**DNA helicase (Mcm5), Cricetulus griseus**

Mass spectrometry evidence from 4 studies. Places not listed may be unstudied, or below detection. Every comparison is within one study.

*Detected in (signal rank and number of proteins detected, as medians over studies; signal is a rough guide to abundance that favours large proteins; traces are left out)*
- CHO-K1 cells: no. 300 of 4400 (3 studies, 250 to 380)
- CHO-K1GS cells: no. 490 of 4700 (1 study)
- CHO cells: no. 410 of 1100 (1 study)

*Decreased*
- concentrated feed (hyperosmolality) vs control medium addition, day 8 [CHO DP-12 cells in fed-batch suspension culture, day 8]: 2.1-fold (n=4)